**Clostridioides difficile rpsD – Small ribosomal subunit protein uS4 [Q18CI6]**

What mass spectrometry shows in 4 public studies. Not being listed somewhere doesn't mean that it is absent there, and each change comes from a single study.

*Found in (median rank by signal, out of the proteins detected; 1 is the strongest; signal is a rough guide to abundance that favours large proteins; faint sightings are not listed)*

- cultured cells (Clostridioides difficile with Agathobacter rectalis) | #15 of 1700 (1 study)
- cultured cells | #30 of 1600 (3 studies, 21 to 54)
- spores | #330 of 1100 (1 study)